# Proteome of microdissected regions from human FFPE luminal breast tumours (rows 1–270 of 4866)

Formalin-fixed, paraffin-embedded sections of early-stage luminal breast tumours were first mapped by MALDI mass spectrometry imaging to find molecularly distinct regions. These regions were then extracted and analysed by LC-MS/MS. The material combines regions rich in tumour epithelium, taken as candidate clones, with stromal regions.

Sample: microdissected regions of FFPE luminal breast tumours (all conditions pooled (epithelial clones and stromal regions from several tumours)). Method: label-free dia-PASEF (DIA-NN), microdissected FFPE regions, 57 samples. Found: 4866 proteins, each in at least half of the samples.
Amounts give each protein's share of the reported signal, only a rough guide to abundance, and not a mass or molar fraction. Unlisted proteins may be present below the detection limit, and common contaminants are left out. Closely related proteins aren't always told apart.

1. H4C1 [P62805] — 2.1%
2. ACTB/ACTG1 [P60709] — 1.9%
3. ALB [P02768] — 1.6%
4. H2BC18 [Q5QNW6] — 1.3%
5. H2AC20 [Q16777] — 1.2%
6. H1-3/H1-4 [P16402] — 1.2%
7. PRDX1 [Q06830] — 1.2%
8. HBA1 [P69905] — 1.1%
9. VIM [P08670] — 1.1%
10. H3-7 [Q5TEC6] — 0.9%
11. GAPDH [P04406] — 0.9%
12. YWHAE [P62258] — 0.75%
13. TUBB3 [Q13509] — 0.74%
14. HBB [P68871] — 0.69%
15. KRT8 [P05787] — 0.66%
16. HSPA8 [P11142] — 0.63%
17. TUBA1C [Q9BQE3] — 0.63%
18. COL6A3 [P12111] — 0.61%
19. POSTN [Q15063] — 0.59%
20. ANXA5 [P08758] — 0.56%
21. LUM [P51884] — 0.56%
22. AGR2 [O95994] — 0.55%, detected in 42 of 57
23. ATP5F1A [P25705] — 0.54%
24. PPIA [P62937] — 0.53%
25. TUBB4A [P04350] — 0.51%
26. H2AC4/H2AC25/H2AC6 [P04908] — 0.51%
27. HNRNPA2B1 [P22626] — 0.51%
28. KRT18 [P05783] — 0.5%
29. RPS27A [P62979] — 0.48%
30. ENO1 [P06733] — 0.47%
31. MYL6 [P60660] — 0.46%
32. H3C1/H3-3A/H3C15 [P68431] — 0.46%
33. TRAP1 [Q12931] — 0.45%
34. COL6A1 [P12109] — 0.45%
35. HSPB1 [P04792] — 0.44%
36. COL1A1 [P02452] — 0.42%
37. ALDOA [P04075] — 0.42%
38. COL1A2 [P08123] — 0.42%
39. LMNA [P02545] — 0.41%
40. TUBB [P07437] — 0.4%
41. ANXA2 [P07355] — 0.36%
42. KRT19 [P08727] — 0.36%
43. PFN1 [P07737] — 0.35%
44. PKM [P14618] — 0.35%
45. HSP90AA1 [P07900] — 0.33%
46. H1-5 [P16401] — 0.32%
47. CFL1 [P23528] — 0.32%
48. H2BC1 [Q96A08] — 0.32%
49. POTEI [P0CG38] — 0.31%
50. HSPA1L [P34931] — 0.31%
51. TUBA4A [P68366] — 0.3%
52. TPM1 [P09493] — 0.3%
53. COL6A2 [P12110] — 0.3%
54. HSPA5 [P11021] — 0.29%
55. CAPZA1 [P52907] — 0.29%
56. PGK1 [P00558] — 0.28%
57. RPL7 [P18124] — 0.28%
58. TUBB4B [P68371] — 0.27%
59. RPL13 [P26373] — 0.26%
60. TAGLN2 [P37802] — 0.24%
61. HSPA1A/HSPA1B [P0DMV8] — 0.24%
62. TUBB6 [Q9BUF5] — 0.24%
63. ANXA6 [P08133] — 0.23%
64. KRT7 [P08729] — 0.23%, detected in 42 of 57
65. HNRNPU [Q00839] — 0.23%
66. SUB1 [P53999] — 0.23%
67. HSP90AB1 [P08238] — 0.23%
68. TPI1 [P60174] — 0.22%
69. TKT [P29401] — 0.22%
70. HSPE1 [P61604] — 0.21%
71. VCAN [P13611] — 0.21%, detected in 54 of 57
72. RPL27A [P46776] — 0.21%
73. RPL18 [Q07020] — 0.2%
74. MT-CO2 [P00403] — 0.2%
75. ATP5F1B [P06576] — 0.2%
76. MYH9 [P35579] — 0.2%
77. FN1 [P02751] — 0.2%
78. SRSF4 [Q08170] — 0.19%
79. HNRNPM [P52272] — 0.19%
80. FLNA [P21333] — 0.19%
81. SHROOM3 [Q8TF72] — 0.19%
82. SRSF3 [P84103] — 0.18%
83. CAPG [P40121] — 0.18%
84. TAGLN [Q01995] — 0.18%
85. H2AZ2 [Q71UI9] — 0.18%
86. RPS9 [P46781] — 0.18%
87. BGN [P21810] — 0.18%
88. RPSA [P08865] — 0.18%
89. PARK7 [Q99497] — 0.18%
90. OGN [P20774] — 0.17%
91. RPL22 [P35268] — 0.17%
92. PDIA3 [P30101] — 0.17%
93. LDHA [P00338] — 0.17%
94. HNRNPC [P07910] — 0.17%
95. IGHA1 [P01876] — 0.17%
96. RPS4X [P62701] — 0.17%
97. CA2 [P00918] — 0.17%, detected in 53 of 57
98. RPL23A [P62750] — 0.16%
99. YWHAZ [P63104] — 0.16%
100. ARHGDIA [P52565] — 0.16%
101. IGHG1 [P01857] — 0.16%
102. RPL3 [P39023] — 0.16%
103. CSRP1 [P21291] — 0.16%
104. RPL6 [Q02878] — 0.16%
105. RPS28 [P62857] — 0.16%
106. ACTN4 [O43707] — 0.16%
107. HNRNPH1 [P31943] — 0.15%
108. CRIP1 [P50238] — 0.15%
109. MYL12B/MYL12A [O14950] — 0.15%
110. UBA1 [P22314] — 0.15%
111. PRDX2 [P32119] — 0.15%
112. TF [P02787] — 0.15%
113. MACROH2A1 [O75367] — 0.14%
114. RTN4 [Q9NQC3] — 0.13%
115. MSN [P26038] — 0.13%
116. HNRNPD [Q14103] — 0.13%
117. HNRNPF [P52597] — 0.13%
118. RPS8 [P62241] — 0.13%
119. RPS25 [P62851] — 0.13%
120. EZR [P15311] — 0.13%
121. RPL11 [P62913] — 0.13%
122. HNRNPK [P61978] — 0.13%
123. HNRNPR [O43390] — 0.13%
124. H1-1 [Q02539] — 0.12%
125. PRDX5 [P30044] — 0.12%
126. PGLS [O95336] — 0.12%
127. RPL31 [P62899] — 0.12%
128. DDX39B [Q13838] — 0.12%
129. AHNAK [Q09666] — 0.12%
130. RAN [P62826] — 0.12%
131. RPL13A [P40429] — 0.11%
132. HSPA9 [P38646] — 0.11%
133. RPL7A [P62424] — 0.11%
134. TPM4 [P67936] — 0.11%
135. RPS29 [P62273] — 0.11%
136. CORO1A [P31146] — 0.11%
137. RPL4 [P36578] — 0.11%
138. P0DOX7, Immunoglobulin kappa light chain — 0.11%
139. VCP [P55072] — 0.11%
140. HSP90B1 [P14625] — 0.11%
141. LCP1 [P13796] — 0.11%
142. S100A6 [P06703] — 0.11%
143. RBMX [P38159] — 0.11%
144. FTL [P02792] — 0.11%
145. RPS3 [P23396] — 0.11%
146. PLEC [Q15149] — 0.11%
147. NONO [Q15233] — 0.11%
148. DCN [P07585] — 0.11%
149. SELENBP1 [Q13228] — 0.1%
150. HNRNPA1 [P09651] — 0.1%
151. DDX17 [Q92841] — 0.1%
152. EIF4A1 [P60842] — 0.1%
153. LASP1 [Q14847] — 0.1%
154. RPS19 [P39019] — 0.1%
155. NCL [P19338] — 0.1%
156. GDI2 [P50395] — 0.1%
157. SH3BGRL [O75368] — 0.099%
158. GSN [P06396] — 0.099%
159. PAFAH1B3 [Q15102] — 0.099%
160. GNAI2 [P04899] — 0.099%
161. PEBP1 [P30086] — 0.098%
162. RPLP2 [P05387] — 0.097%
163. RPL8 [P62917] — 0.096%
164. ESYT1 [Q9BSJ8] — 0.096%
165. HLA-DPB1 [P04440] — 0.095%
166. FGB [P02675] — 0.095%
167. MYL9 [P24844] — 0.095%
168. CTSG [P08311] — 0.094%
169. COL12A1 [Q99715] — 0.094%
170. ARPC3 [O15145] — 0.093%
171. APOA1 [P02647] — 0.093%
172. SERPINA1 [P01009] — 0.093%
173. SRSF2 [Q01130] — 0.093%
174. HSPD1 [P10809] — 0.092%
175. RPL10A [P62906] — 0.092%
176. CORO1B [Q9BR76] — 0.091%
177. FLNB [O75369] — 0.091%
178. P4HB [P07237] — 0.091%
179. P0DOX2, Immunoglobulin alpha-2 heavy chain — 0.091%
180. RPL15 [P61313] — 0.09%
181. SET [Q01105] — 0.088%
182. COL14A1 [Q05707] — 0.088%
183. GANAB [Q14697] — 0.087%
184. PRDX6 [P30041] — 0.086%
185. RPS15A [P62244] — 0.086%
186. YWHAG [P61981] — 0.085%
187. CNDP2 [Q96KP4] — 0.085%
188. CLTC [Q00610] — 0.085%
189. RPL9 [P32969] — 0.084%
190. MDH2 [P40926] — 0.084%
191. RPS18 [P62269] — 0.084%
192. HBD [P02042] — 0.083%
193. EEF2 [P13639] — 0.083%
194. ARPC4 [P59998] — 0.082%
195. ECH1 [Q13011] — 0.082%
196. XRCC6 [P12956] — 0.082%
197. GLUD1 [P00367] — 0.081%
198. RPL12 [P30050] — 0.081%
199. CCT8 [P50990] — 0.081%
200. TYMP [P19971] — 0.08%
201. SUMO2 [P61956] — 0.079%
202. AZGP1 [P25311] — 0.077%
203. CALD1 [Q05682] — 0.076%
204. TUFM [P49411] — 0.076%
205. H2BC17/H2BC3/H2BC21 [P23527] — 0.075%
206. PCBP1 [Q15365] — 0.075%
207. MDH1 [P40925] — 0.074%
208. RNH1 [P13489] — 0.074%
209. SRSF1 [Q07955] — 0.074%
210. HNRNPL [P14866] — 0.074%
211. CLIC1 [O00299] — 0.073%
212. HNRNPH3 [P31942] — 0.073%
213. RPS3A [P61247] — 0.072%
214. APRT [P07741] — 0.072%
215. HLA-A [P04439] — 0.072%
216. RPS16 [P62249] — 0.072%
217. IGLC2/IGLC3 [P0DOY2] — 0.072%
218. RPL24 [P83731] — 0.071%
219. HP [P00738] — 0.071%
220. AKR1A1 [P14550] — 0.071%
221. HK1 [P19367] — 0.07%
222. PDIA6 [Q15084] — 0.07%
223. ADPRS [Q9NX46] — 0.07%
224. ACTR2 [P61160] — 0.07%
225. TPM3 [P06753] — 0.07%
226. RPS14 [P62263] — 0.07%
227. GPI [P06744] — 0.07%
228. EEF1G [P26641] — 0.069%
229. FUBP1 [Q96AE4] — 0.069%
230. CTSD [P07339] — 0.069%
231. VAT1 [Q99536] — 0.069%
232. CBX3 [Q13185] — 0.069%
233. PPIB [P23284] — 0.068%
234. ALDH9A1 [P49189] — 0.068%
235. CANX [P27824] — 0.068%
236. SERPINH1 [P50454] — 0.068%
237. GSTM3 [P21266] — 0.066%
238. TMPO [P42166] — 0.066%
239. RAC1 [P63000] — 0.066%
240. TALDO1 [P37837] — 0.066%
241. DHX9 [Q08211] — 0.066%
242. RPS2 [P15880] — 0.066%
243. RAB11A [P62491] — 0.066%
244. WDR1 [O75083] — 0.066%
245. RPS11 [P62280] — 0.065%
246. DDOST [P39656] — 0.065%
247. TGFBI [Q15582] — 0.065%
248. FASN [P49327] — 0.065%
249. TBCA [O75347] — 0.065%
250. HNRNPA3 [P51991] — 0.065%
251. LAP3 [P28838] — 0.064%
252. CSTB [P04080] — 0.064%
253. DPYSL2 [Q16555] — 0.064%
254. RPL27 [P61353] — 0.064%
255. CAPZB [P47756] — 0.064%
256. CKAP4 [Q07065] — 0.063%
257. C3 [P01024] — 0.063%
258. NHERF1 [O14745] — 0.063%
259. RPL21 [P46778] — 0.062%
260. LGALS1 [P09382] — 0.061%
261. RPL35A [P18077] — 0.061%
262. RPS13 [P62277] — 0.061%
263. ACTN1 [P12814] — 0.06%
264. RALY [Q9UKM9] — 0.06%
265. RPS26 [P62854] — 0.06%
266. SND1 [Q7KZF4] — 0.06%
267. RPS10 [P46783] — 0.06%
268. RPS6 [P62753] — 0.06%
269. PPA1 [Q15181] — 0.059%
270. DPYSL3 [Q14195] — 0.059%

The top of the list mixes epithelial proteins (keratins 8, 18 and 19, AGR2) with stromal extracellular matrix (collagens I and VI, periostin, lumican) and vimentin, reflecting the combined epithelial and stromal regions. Albumin and haemoglobin chains rank highly because tissue retains blood and interstitial fluid. Histones are prominent, as is common in proteomes of fixed tissue. The replicates are multiple regions and sections taken from the tumours of only three patients, not independent individuals.